## SAOUHSC_00922 DUF3899 domain-containing protein in Staphylococcus aureus [Q2FZR8]

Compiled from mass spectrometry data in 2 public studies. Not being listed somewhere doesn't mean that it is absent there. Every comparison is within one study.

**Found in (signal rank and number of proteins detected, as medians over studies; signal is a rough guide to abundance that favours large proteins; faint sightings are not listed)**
- cultured cells	#880 of 1400 (1 study)

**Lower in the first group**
- Staphylococcus aureus USA300 JE2 strains grown in Mueller-Hinton broth | monensin-resistant mutant 1 vs susceptible parent strain | 1.3× (n=2)
- Staphylococcus aureus USA300 JE2 strains grown in Mueller-Hinton broth | monensin-resistant mutant 2 vs susceptible parent strain | 2.1× (n=2)
- Staphylococcus aureus USA300 JE2 strains grown in Mueller-Hinton broth | monensin-resistant mutant 3 vs susceptible parent strain | 1.4× (n=2)
- Staphylococcus aureus USA300 JE2 strains grown in Mueller-Hinton broth | monensin-resistant mutant 4 vs susceptible parent strain | 2.1× (n=2)